# Pseudomonas putida yggW (Heme chaperone HemW)

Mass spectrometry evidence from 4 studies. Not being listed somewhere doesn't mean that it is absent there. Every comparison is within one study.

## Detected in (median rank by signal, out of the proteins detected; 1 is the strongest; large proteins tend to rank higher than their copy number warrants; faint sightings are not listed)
  cultured cells: #1700 of 2600 (3 studies, 1300 to 1900)

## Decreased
  Pseudomonas putida KT2440 CRISPRi strains engineered for isoprenol production | CRISPRi PP_0368+PP_0751+PP_0813 vs control strain | 4.8x (n=3)
  Pseudomonas putida KT2440 CRISPRi strains engineered for isoprenol production | CRISPRi PP_0812+PP_0813+PP_1317 vs control strain | 7.2x (n=3)
  Pseudomonas putida KT2440 CRISPRi strains engineered for isoprenol production | CRISPRi PP_0812+PP_0813+PP_4189 vs control strain | 4.7x (n=3)